**Phosphocreatine (entries 1 to 151 of 302)**

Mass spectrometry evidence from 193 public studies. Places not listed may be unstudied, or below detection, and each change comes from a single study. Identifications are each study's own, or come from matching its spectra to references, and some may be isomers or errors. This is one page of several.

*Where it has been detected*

* liver (Mus musculus): 12 studies
* blood serum (Mus musculus): 11 studies
* blood plasma (Mus musculus): 11 studies
* heart (Mus musculus): 7 studies
* blood plasma (Homo sapiens): 6 studies
* K562 cells (Homo sapiens): 6 studies
* cerebrospinal fluid (Mus musculus): 6 studies
* bone marrow-derived macrophages (Mus musculus): 5 studies
* gastrocnemius muscle (Mus musculus): 5 studies
* kidney (Mus musculus): 5 studies
* liver (Rattus norvegicus): 4 studies
* blood (Homo sapiens): 3 studies
* left ventricle (Homo sapiens): 3 studies
* cerebrospinal fluid (Homo sapiens): 3 studies
* skeletal muscle (Mus musculus): 3 studies
* lung (Mus musculus): 3 studies
* brain (Mus musculus): 3 studies
* spleen (Mus musculus): 3 studies
* larva (Danio rerio): 2 studies
* liver (Danio rerio): 2 studies
* prostate cancer cell lines (Homo sapiens): 2 studies
* stomach cancer cell lines (Homo sapiens): 2 studies
* thyroid cancer cells (Homo sapiens): 2 studies
* urinary tract cancer cells (Homo sapiens): 2 studies
* blood serum (Homo sapiens): 2 studies
* fibroblasts (Homo sapiens): 2 studies
* induced neurons (Homo sapiens): 2 studies
* skeletal muscle (Homo sapiens): 2 studies
* A375 cells (Homo sapiens): 2 studies
* red blood cells (Homo sapiens): 2 studies
* SEM cells (Homo sapiens): 2 studies
* RAW264.7 cells (Mus musculus): 2 studies
* quadriceps muscle (Mus musculus): 2 studies
* CD8+ T cells (Mus musculus): 2 studies
* peritoneal macrophages (Mus musculus): 2 studies
* colon (Mus musculus): 2 studies
* retina (Mus musculus): 2 studies
* frontal cortex (Mus musculus): 2 studies
* right ventricle (Rattus norvegicus): 2 studies
* MDCK cells (Canis lupus familiaris): 1 study
* milk (Capra hircus): 1 study
* embryo (Danio rerio): 1 study
* brain (Danio rerio): 1 study
* eye (Danio rerio): 1 study
* fin (Danio rerio): 1 study
* heart (Danio rerio): 1 study
* intestine (Danio rerio): 1 study
* muscle (Danio rerio): 1 study
* blood serum (Danio rerio): 1 study
* autonomic ganglia cancer cell lines (Homo sapiens): 1 study
* biliary tract cancer cell lines (Homo sapiens): 1 study
* bone cancer cell lines (Homo sapiens): 1 study
* breast cancer cell lines (Homo sapiens): 1 study
* central nervous system cancer cell lines (Homo sapiens): 1 study
* endometrium cancer cell lines (Homo sapiens): 1 study
* haematopoietic and lymphoid cancer cell lines (Homo sapiens): 1 study
* kidney cancer cell lines (Homo sapiens): 1 study
* large intestine cancer cell lines (Homo sapiens): 1 study
* liver cancer cell lines (Homo sapiens): 1 study
* lung cancer cell lines (Homo sapiens): 1 study
* esophagus cancer cell lines (Homo sapiens): 1 study
* ovary cancer cell lines (Homo sapiens): 1 study
* pancreas cancer cell lines (Homo sapiens): 1 study
* pleura cancer cell lines (Homo sapiens): 1 study
* salivary gland cancer cell lines (Homo sapiens): 1 study
* skin cancer cell lines (Homo sapiens): 1 study
* soft tissue cancer cell lines (Homo sapiens): 1 study
* upper aerodigestive tract cancer cell lines (Homo sapiens): 1 study
* A549 cells (Homo sapiens): 1 study
* A549 cells (Homo sapiens with Rickettsia parkeri): 1 study
* PLC cells (Homo sapiens): 1 study
* liver (Homo sapiens): 1 study
* melanoma cells (Homo sapiens): 1 study
* BeWo cells (Homo sapiens): 1 study
* pluripotent stem cells (Homo sapiens): 1 study
* muscle (Homo sapiens): 1 study
* HepG2 cells (Homo sapiens): 1 study
* neuroblastoma cell lines (Homo sapiens): 1 study
* osteosarcoma cell lines (Homo sapiens): 1 study
* ovarian cancer cell lines (Homo sapiens): 1 study
* pancreatic cancer cell lines (Homo sapiens): 1 study
* soft tissue sarcoma cells (Homo sapiens): 1 study
* upper aerodigestive cancer cells (Homo sapiens): 1 study
* cord blood plasma (Homo sapiens): 1 study
* HTR-8/SVneo cells (Homo sapiens): 1 study
* breast milk (Homo sapiens): 1 study
* NCI/ADR-RES cells (Homo sapiens): 1 study
* 8988T cells (Homo sapiens): 1 study
* urine (Homo sapiens): 1 study
* HK-2 cells (Homo sapiens): 1 study
* midbrain organoids (Homo sapiens): 1 study
* neutrophils (Homo sapiens): 1 study
* fallopian tube epithelial cells (Homo sapiens): 1 study
* ovarian cancer cells (Homo sapiens): 1 study
* UOK262 cells (Homo sapiens): 1 study
* ICC21 cells (Homo sapiens): 1 study
* prostate tumor xenograft (Homo sapiens with Mus musculus): 1 study
* multiple myeloma cells (Homo sapiens): 1 study
* peripheral blood mononuclear cells (Homo sapiens): 1 study
* tumor-associated myeloid cells (Homo sapiens): 1 study
* KURAMOCHI cells (Homo sapiens): 1 study
* xenograft tumor (Homo sapiens with Mus musculus): 1 study
* cortical organoids (Homo sapiens): 1 study
* glioblastoma cells (Homo sapiens): 1 study
* skin-derived cells (Homo sapiens): 1 study
* U2OS cells (Homo sapiens): 1 study
* BT-474 cells (Homo sapiens): 1 study
* pulmonary artery smooth muscle cells (Homo sapiens): 1 study
* lymphoblastoid cells (Homo sapiens): 1 study
* HEK293 cells (Homo sapiens): 1 study
* MIA PaCa-2 cells (Homo sapiens): 1 study
* red blood cells (Homo sapiens with Plasmodium falciparum): 1 study
* A375-VR cells (Homo sapiens): 1 study
* MCF10A cells (Homo sapiens): 1 study
* MCF7 cells (Homo sapiens): 1 study
* HEK293T cells (Homo sapiens): 1 study
* clear cell renal cell carcinoma (Homo sapiens): 1 study
* kidney (Homo sapiens): 1 study
* right atrium (Homo sapiens): 1 study
* right ventricle (Homo sapiens): 1 study
* lymphoblastoid cell lines (Homo sapiens): 1 study
* neural progenitor cells (Homo sapiens): 1 study
* iPSC-derived forebrain neurons (Homo sapiens): 1 study
* iPSC-derived forebrain excitatory neurons (Homo sapiens): 1 study
* 143B cells (Homo sapiens): 1 study
* NALM-6 cells (Homo sapiens): 1 study
* REH cells (Homo sapiens): 1 study
* MDS-L cells (Homo sapiens): 1 study
* epididymal white adipose tissue (Mus musculus): 1 study
* RAW264.7 cells (Mus musculus with murine norovirus 1): 1 study
* tumor interstitial fluid (Mus musculus): 1 study
* C2C12 myoblasts (Mus musculus): 1 study
* kidney cortex (Mus musculus): 1 study
* soft tissue sarcoma (Mus musculus): 1 study
* podocytes (Mus musculus): 1 study
* CD4+ T cells (Mus musculus): 1 study
* macrophages (Mus musculus): 1 study
* macrophages (Mus musculus with Homo sapiens): 1 study
* peritoneal macrophages (Mus musculus with Homo sapiens): 1 study
* red blood cells (Mus musculus): 1 study
* feces (Mus musculus): 1 study
* duodenum (Mus musculus): 1 study
* skeletal muscle (upper arm) (Mus musculus): 1 study
* intestinal epithelial cells (Mus musculus): 1 study
* Fh1fl/fl cells (Mus musculus): 1 study
* Fh1-/- cells (Mus musculus): 1 study
* kidney epithelial cells (Mus musculus): 1 study
* cerebral cortex (Mus musculus): 1 study
* mesenchymal stem cells (Mus musculus): 1 study
* hypothalamus neurons (Mus musculus): 1 study
* tumor-associated myeloid cells (Mus musculus): 1 study